Title: Chaetomium thermophilum Small ribosomal subunit protein mS29 (CTHT_0057250)

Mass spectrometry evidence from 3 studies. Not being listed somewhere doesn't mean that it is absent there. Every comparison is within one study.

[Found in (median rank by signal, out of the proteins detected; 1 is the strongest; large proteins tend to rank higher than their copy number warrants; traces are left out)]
  cultured cells: no. 870 of 5000 (1 study)
  mycelium: no. 830 of 3700 (1 study)

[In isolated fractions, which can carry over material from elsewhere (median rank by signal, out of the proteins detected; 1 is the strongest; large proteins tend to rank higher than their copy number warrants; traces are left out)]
  cultured cells, high-molecular-weight SEC fractions: no. 500 of 3000 (1 study)